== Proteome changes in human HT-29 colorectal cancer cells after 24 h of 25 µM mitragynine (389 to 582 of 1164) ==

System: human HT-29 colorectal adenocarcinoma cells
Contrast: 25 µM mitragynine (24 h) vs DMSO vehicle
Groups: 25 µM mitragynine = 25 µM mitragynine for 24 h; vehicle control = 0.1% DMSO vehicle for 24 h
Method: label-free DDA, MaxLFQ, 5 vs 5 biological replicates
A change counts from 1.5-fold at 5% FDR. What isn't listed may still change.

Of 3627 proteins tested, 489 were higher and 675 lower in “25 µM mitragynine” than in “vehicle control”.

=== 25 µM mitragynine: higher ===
SF3B2 (Splicing factor 3B subunit 2): 2x, 5/5 agree; SPAG9 (C-Jun-amino-terminal kinase-interacting protein 4): 2x, 5/5 agree; NOP53 (Ribosome biogenesis protein NOP53): 2x, 5/5 agree; OCLN (Occludin): 1.9x, 5/5 agree; VCPIP1 (Deubiquitinating protein VCPIP1): 1.9x, 5/5 agree; SGMS2 (Phosphatidylcholine:ceramide cholinephosphotransferase 2): 1.9x, 5/5 agree; TACO1 (Translational activator of cytochrome c oxidase 1): 1.9x, 5/5 agree; PRKCA (Protein kinase C alpha type): 1.9x, 5/5 agree; RP9 (Retinitis pigmentosa 9 protein): 1.9x, 5/5 agree; UBXN1 (UBX domain-containing protein 1): 1.9x, 5/5 agree; BCAS1 (Breast carcinoma-amplified sequence 1): 1.9x, 5/5 agree; NUP50 (Nuclear pore complex protein Nup50): 1.9x, 5/5 agree; PLEKHF2 (Pleckstrin homology domain-containing family F member 2): 1.9x, 5/5 agree; TFPI (Tissue factor pathway inhibitor): 1.9x, 5/5 agree.
ALDH1A3 (Retinaldehyde dehydrogenase 3): 1.9x, 5/5 agree; NANS (N-acetylneuraminate-9-phosphate synthase): 1.9x, 5/5 agree; SNX6 (Sorting nexin-6): 1.9x, 5/5 agree; CIAPIN1 (Anamorsin): 1.9x, 4/4 agree; FAM241B (Protein FAM241B): 1.9x, 5/5 agree; UMPS (Uridine 5'-monophosphate synthase): 1.9x, 5/5 agree; RIGI (Antiviral innate immune response receptor RIG-I): 1.9x, 5/5 agree; PPAN (Suppressor of SWI4 1 homolog): 1.9x, 5/5 agree; RTF1 (RNA polymerase-associated protein RTF1 homolog): 1.9x, 5/5 agree; RNH1 (Ribonuclease inhibitor): 1.9x, 5/5 agree; PXN (Paxillin): 1.9x, 5/5 agree; NSA2 (Ribosome biogenesis protein NSA2 homolog): 1.9x, 5/5 agree; SMARCE1 (SWI/SNF-related matrix-associated actin-dependent regulator of chromatin subfamily E member 1): 1.9x, 5/5 agree; STRN4 (Striatin-4): 1.9x, 5/5 agree.
GYG1 (Glycogenin-1): 1.9x, 5/5 agree; BRD1 (Bromodomain-containing protein 1): 1.9x, 5/5 agree; CHTOP (Chromatin target of PRMT1 protein): 1.9x, 5/5 agree; RSF1 (Remodeling and spacing factor 1): 1.9x, 5/5 agree; PPP2R1A (Serine/threonine-protein phosphatase 2A 65 kDa regulatory subunit A alpha isoform): 1.9x, 5/5 agree; FSAF1 (40S small subunit processome assembly factor 1): 1.9x, 5/5 agree; GSTO1 (Glutathione S-transferase omega-1): 1.9x, 5/5 agree; HPRT1 (Hypoxanthine-guanine phosphoribosyltransferase): 1.9x, 5/5 agree; DNAJB4 (DnaJ homolog subfamily B member 4): 1.9x, 5/5 agree; PCDH1 (Protocadherin-1): 1.9x, 5/5 agree; CAPRIN1 (Caprin-1): 1.9x, 5/5 agree; TPRG1L (Tumor protein p63-regulated gene 1-like protein): 1.8x, 5/5 agree; SEC31A (Protein transport protein Sec31A): 1.8x, 5/5 agree; CFH (Complement factor H): 1.8x, 5/5 agree.
PPL (Periplakin): 1.8x, 5/5 agree; SEC23IP (SEC23-interacting protein): 1.8x, 5/5 agree; EXOC1 (Exocyst complex component 1): 1.8x, 5/5 agree; PSPH (Phosphoserine phosphatase): 1.8x, 5/5 agree; ALDH3B1 (Aldehyde dehydrogenase family 3 member B1): 1.8x, 5/5 agree; DNAJC25 (DnaJ homolog subfamily C member 25): 1.8x, 5/5 agree; ZMYM4 (Zinc finger MYM-type protein 4): 1.8x, 5/5 agree; OXSR1 (Serine/threonine-protein kinase OSR1): 1.8x, 5/5 agree; ZNF629 (Zinc finger protein 629): 1.8x, 5/5 agree; NARS1 (Asparagine--tRNA ligase, cytoplasmic): 1.8x, 5/5 agree; REPIN1 (DNA-binding protein REPIN1): 1.8x, 5/5 agree; PPAT (Amidophosphoribosyltransferase): 1.8x, 5/5 agree; METTL16 (RNA N(6)-adenosine-methyltransferase METTL16): 1.8x, 5/5 agree; ADAR (Double-stranded RNA-specific adenosine deaminase): 1.8x, 5/5 agree.
SNRPF (Small nuclear ribonucleoprotein F): 1.8x, 5/5 agree; ZNF768 (Zinc finger protein 768): 1.8x, 5/5 agree; RPL13A (Large ribosomal subunit protein uL13): 1.8x, 5/5 agree; AARS1 (Alanine--tRNA ligase, cytoplasmic): 1.8x, 5/5 agree; TELO2 (Telomere length regulation protein TEL2 homolog): 1.8x, 5/5 agree; SRRM1 (Serine/arginine repetitive matrix protein 1): 1.8x, 5/5 agree; ADGRG6 (Adhesion G-protein coupled receptor G6): 1.8x, 5/5 agree; FBP1 (Fructose-1,6-bisphosphatase 1): 1.8x, 5/5 agree; TPR (Nucleoprotein TPR): 1.8x, 5/5 agree; RPS6 (Small ribosomal subunit protein eS6): 1.8x, 5/5 agree; COX6C (Cytochrome c oxidase subunit 6C): 1.8x, 5/5 agree; PSME1 (Proteasome activator complex subunit 1): 1.8x, 5/5 agree; EIF2B3 (Translation initiation factor eIF2B subunit gamma): 1.8x, 5/5 agree; EBNA1BP2 (Probable rRNA-processing protein EBP2): 1.8x, 5/5 agree.
PIK3R4 (Phosphoinositide 3-kinase regulatory subunit 4): 1.8x, 5/5 agree; EP300 (Histone acetyltransferase p300): 1.8x, 5/5 agree; CUL5 (Cullin-5): 1.8x, 5/5 agree; MRPS14 (Small ribosomal subunit protein uS14m): 1.8x, 5/5 agree; USO1 (General vesicular transport factor p115): 1.8x, 5/5 agree; PXMP4 (Peroxisomal membrane protein 4): 1.8x, 5/5 agree; ATXN2L (Ataxin-2-like protein): 1.8x, 5/5 agree; KMT2A (Histone-lysine N-methyltransferase 2A): 1.8x, 5/5 agree; NUMA1 (Nuclear mitotic apparatus protein 1): 1.8x, 5/5 agree; ATP5IF1 (ATPase inhibitor, mitochondrial): 1.8x, 5/5 agree; S100A8 (Protein S100-A8): 1.8x, 5/5 agree; FXR1 (RNA-binding protein FXR1): 1.8x, 5/5 agree; TINAGL1 (Tubulointerstitial nephritis antigen-like): 1.8x, 5/5 agree; UPF2 (Regulator of nonsense transcripts 2): 1.8x, 5/5 agree.
RPS19BP1 (Active regulator of SIRT1): 1.8x, 5/5 agree; ZNF579 (Zinc finger protein 579): 1.8x, 5/5 agree; MCM3AP (Germinal-center associated nuclear protein): 1.8x, 5/5 agree; RABAC1 (Prenylated Rab acceptor protein 1): 1.8x, 5/5 agree; WARS1 (Tryptophan--tRNA ligase, cytoplasmic): 1.8x, 5/5 agree; PFDN2 (Prefoldin subunit 2): 1.8x, 5/5 agree; KIF5B (Kinesin-1 heavy chain): 1.8x, 5/5 agree; PSMD5 (26S proteasome non-ATPase regulatory subunit 5): 1.8x, 5/5 agree; TES (Testin): 1.8x, 5/5 agree; TNPO1 (Transportin-1): 1.8x, 5/5 agree; LRRFIP1 (Leucine-rich repeat flightless-interacting protein 1): 1.8x, 5/5 agree; Q8TD98 (MLL/AF4 fusion protein): 1.8x, 5/5 agree; PSMC2 (26S proteasome regulatory subunit 7): 1.8x, 5/5 agree.

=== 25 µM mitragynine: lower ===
PNPLA6 (Patatin-like phospholipase domain-containing protein 6): 2.2x, 3/3 agree; WDR75 (WD repeat-containing protein 75): 2.2x, 5/5 agree; ATP5F1C (ATP synthase F(1) complex subunit gamma, mitochondrial): 2.2x, 5/5 agree; AIFM2 (Ferroptosis suppressor protein 1): 2.2x, 5/5 agree; METTL15 (12S rRNA N(4)-cytidine methyltransferase METTL15): 2.2x, 5/5 agree; NDUFB11 (NADH dehydrogenase [ubiquinone] 1 beta subcomplex subunit 11, mitochondrial): 2.2x, 5/5 agree; SLC35A2 (UDP-galactose translocator): 2.2x, 5/5 agree; TMEM65 (Transmembrane protein 65): 2.2x, 5/5 agree; PLA2G4A (Cytosolic phospholipase A2): 2.2x, 5/5 agree; SLC25A3 (Solute carrier family 25 member 3): 2.2x, 5/5 agree; GABARAP (Gamma-aminobutyric acid receptor-associated protein): 2.2x, 5/5 agree; CHID1 (Chitinase domain-containing protein 1): 2.2x, 5/5 agree; TMEM126B (Complex I assembly factor TMEM126B, mitochondrial): 2.2x, 5/5 agree; GLUD1 (Glutamate dehydrogenase 1, mitochondrial): 2.2x, 5/5 agree; EIF2S3 (Eukaryotic translation initiation factor 2 subunit 3): 2.2x, 5/5 agree; MTX1 (Metaxin-1): 2.2x, 5/5 agree; ARL2 (ADP-ribosylation factor-like protein 2): 2.2x, 4/4 agree; SAMM50 (Sorting and assembly machinery component 50 homolog): 2.1x, 5/5 agree; MRPL13 (Large ribosomal subunit protein uL13m): 2.1x, 5/5 agree; SPG21 (Maspardin): 2.1x, 5/5 agree; SLC25A32 (Solute carrier family 25 member 32): 2.1x, 5/5 agree; PPIC (Peptidyl-prolyl cis-trans isomerase C): 2.1x, 5/5 agree; CRNKL1 (Crooked neck-like protein 1): 2.1x, 5/5 agree; NME3 (Nucleoside diphosphate kinase 3): 2.1x, 5/5 agree.
NDUFA6 (NADH dehydrogenase [ubiquinone] 1 alpha subcomplex subunit 6): 2.1x, 5/5 agree; NCEH1 (Neutral cholesterol ester hydrolase 1): 2.1x, 5/5 agree; DHODH (Dihydroorotate dehydrogenase (quinone), mitochondrial): 2.1x, 5/5 agree; SDR39U1 (Epimerase family protein SDR39U1): 2.1x, 5/5 agree; SLIRP (SRA stem-loop-interacting RNA-binding protein, mitochondrial): 2.1x, 5/5 agree; TM9SF3 (Transmembrane 9 superfamily member 3): 2.1x, 5/5 agree; ARF3 (ADP-ribosylation factor 3): 2.1x, 5/5 agree; CS (Citrate synthase, mitochondrial): 2.1x, 5/5 agree; RHEB (GTP-binding protein Rheb): 2.1x, 5/5 agree; MAOA (Amine oxidase [flavin-containing] A): 2.1x, 5/5 agree; ADPGK (ADP-dependent glucokinase): 2.1x, 5/5 agree; RAP2C (Ras-related protein Rap-2c): 2.1x, 5/5 agree; PEX13 (Peroxisomal membrane protein PEX13): 2.1x, 5/5 agree; CYB5B (Cytochrome b5 type B): 2.1x, 5/5 agree; MT-CO2 (Cytochrome c oxidase subunit 2): 2.1x, 5/5 agree; MCCC2 (Methylcrotonoyl-CoA carboxylase beta chain, mitochondrial): 2.1x, 5/5 agree; SLC25A12 (Electrogenic aspartate/glutamate antiporter SLC25A12, mitochondrial): 2.1x, 5/5 agree; TMEM63A (Mechanosensitive cation channel TMEM63A): 2.1x, 5/5 agree; MRPS10 (Small ribosomal subunit protein uS10m): 2.1x, 5/5 agree; RAB35 (Ras-related protein Rab-35): 2.1x, 5/5 agree; XAB2 (Pre-mRNA-splicing factor SYF1): 2.1x, 5/5 agree; ACOX1 (Acyl-coenzyme A oxidase): 2.1x, 5/5 agree; ARF6 (ADP-ribosylation factor 6): 2.1x, 5/5 agree; NDUFA12 (NADH dehydrogenase [ubiquinone] 1 alpha subcomplex subunit 12): 2.1x, 5/5 agree.
TRPM4 (Transient receptor potential cation channel subfamily M member 4): 2.1x, 4/4 agree; UQCRH (Cytochrome b-c1 complex subunit 6, mitochondrial): 2.1x, 5/5 agree; PPOX (Protoporphyrinogen oxidase): 2.1x, 5/5 agree; VDAC2 (Non-selective voltage-gated ion channel VDAC2): 2.1x, 5/5 agree; OSTC (Oligosaccharyltransferase complex subunit OSTC): 2x, 5/5 agree; YARS2 (Tyrosine--tRNA ligase, mitochondrial): 2x, 5/5 agree; COX4I1 (Cytochrome c oxidase subunit 4 isoform 1, mitochondrial): 2x, 5/5 agree; DEGS1 (Sphingolipid delta(4)-desaturase DES1): 2x, 5/5 agree; UTP4 (U3 small nucleolar RNA-associated protein 4 homolog): 2x, 5/5 agree; TSPAN8 (Tetraspanin-8): 2x, 5/5 agree; SIGMAR1 (Sigma non-opioid intracellular receptor 1): 2x, 5/5 agree; HSDL1 (Inactive hydroxysteroid dehydrogenase-like protein 1): 2x, 5/5 agree; CYB5A (Cytochrome b5): 2x, 5/5 agree; DHRS7 (Dehydrogenase/reductase SDR family member 7): 2x, 5/5 agree; TOMM22 (Mitochondrial import receptor subunit TOM22 homolog): 2x, 5/5 agree; SUB1 (Activated RNA polymerase II transcriptional coactivator p15): 2x, 5/5 agree; TPI1 (Triosephosphate isomerase): 2x, 5/5 agree; TAP2 (Antigen peptide transporter 2): 2x, 5/5 agree; TAMM41 (Phosphatidate cytidylyltransferase, mitochondrial): 2x, 3/3 agree; SCCPDH (Saccharopine dehydrogenase-like oxidoreductase): 2x, 5/5 agree; DHRS7B (Dehydrogenase/reductase SDR family member 7B): 2x, 5/5 agree; ALG6 (Dolichyl pyrophosphate Man9GlcNAc2 alpha-1,3-glucosyltransferase): 2x, 5/5 agree; CLPTM1 (Putative lipid scramblase CLPTM1): 2x, 5/5 agree; CPT1A (Carnitine O-palmitoyltransferase 1, liver isoform): 2x, 5/5 agree.
SLC25A5 (ADP/ATP translocase 2): 2x, 5/5 agree; NDUFC2 (NADH dehydrogenase [ubiquinone] 1 subunit C2): 2x, 5/5 agree; MRPL50 (Large ribosomal subunit protein mL50): 2x, 5/5 agree; SLC25A13 (Electrogenic aspartate/glutamate antiporter SLC25A13, mitochondrial): 2x, 5/5 agree; H2AC21 (Histone H2A type 2-B): 2x, 5/5 agree; NUDT16 (U8 snoRNA-decapping enzyme): 2x, 2/2 agree; ABCD3 (ATP-binding cassette sub-family D member 3): 2x, 5/5 agree; GNG12 (Guanine nucleotide-binding protein G(I)/G(S)/G(O) subunit gamma-12): 2x, 4/4 agree; NDUFB8 (NADH dehydrogenase [ubiquinone] 1 beta subcomplex subunit 8, mitochondrial): 2x, 5/5 agree; ICMT (Protein-S-isoprenylcysteine O-methyltransferase): 2x, 5/5 agree; PON2 (Serum paraoxonase/arylesterase 2): 2x, 5/5 agree; SLC25A22 (Mitochondrial glutamate carrier 1): 2x, 5/5 agree; ATP2A2 (Sarcoplasmic/endoplasmic reticulum calcium ATPase 2): 2x, 5/5 agree; PHB1 (Prohibitin 1): 2x, 5/5 agree; MAOB (Amine oxidase [flavin-containing] B): 2x, 5/5 agree; RPL12 (Large ribosomal subunit protein uL11): 2x, 5/5 agree; MAIP1 (m-AAA protease-interacting protein 1, mitochondrial): 2x, 5/5 agree; CEMIP2 (Cell surface hyaluronidase CEMIP2): 2x, 3/3 agree; AGR3 (Anterior gradient protein 3): 2x, 5/5 agree; SLC35F2 (Solute carrier family 35 member F2): 2x, 5/5 agree; BAX (Apoptosis regulator BAX): 2x, 5/5 agree; MTPAP (Poly(A) RNA polymerase, mitochondrial): 2x, 5/5 agree; LAMTOR3 (Ragulator complex protein LAMTOR3): 2x, 5/5 agree; MOV10 (Helicase MOV-10): 2x, 5/5 agree.
NIPA1 (Magnesium transporter NIPA1): 2x, 5/5 agree.